# Akap8l A-kinase anchoring protein 8 like in Rattus norvegicus

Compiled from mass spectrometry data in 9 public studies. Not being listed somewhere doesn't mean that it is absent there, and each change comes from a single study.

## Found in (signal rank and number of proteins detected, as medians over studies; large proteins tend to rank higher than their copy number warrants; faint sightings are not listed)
• atrial cardiomyocytes  #880 of 4400 (1 study)
• R28 cells  #2200 of 4200 (1 study)
• testis  #3300 of 5600 (1 study)
• primitive heart tube  #4300 of 7100 (1 study)
• INS-1E cells  #5200 of 10000 (1 study)
• bone marrow mesenchymal stromal cells  #4800 of 7300 (1 study)

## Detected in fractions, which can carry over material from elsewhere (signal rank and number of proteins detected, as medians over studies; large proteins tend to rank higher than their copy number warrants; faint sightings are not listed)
• INS-1E cells, nucleus  #1300 of 9300 (1 study)

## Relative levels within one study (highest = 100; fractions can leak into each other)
• fractions of INS-1E cells: nucleus 100, whole 8, membranes 3, cytoplasm 3

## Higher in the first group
• membrane-enriched fraction of rat L6 myoblast cell line differentiated into myotubes; 3 days of differentiation vs undifferentiated myoblasts: 1.5× (n=3)
• membrane-enriched fraction of rat L6 myoblast cell line differentiated into myotubes; 7-day myotubes vs undifferentiated myoblasts: 2.1× (n=3)

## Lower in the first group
• neonatal rat ventricular myocytes in culture; Tbx18 transduction vs GFP transduction: 1.6× (n=5)

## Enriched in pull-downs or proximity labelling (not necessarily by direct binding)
• RNA-interactome-capture pull-downs from cultured neonatal rat cardiomyocytes; UV crosslinked vs non-crosslinked, phenylephrine-treated cells: 23× (n=2)

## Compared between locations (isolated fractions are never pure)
• Rattus norvegicus INS-1E cells; cytoplasm vs total lysate: 4.5× lower (n=3)
• Rattus norvegicus INS-1E cells; membrane fraction vs total lysate: 3.7× lower (n=3)
• Rattus norvegicus INS-1E cells; nucleus vs total lysate: 11× higher (n=3)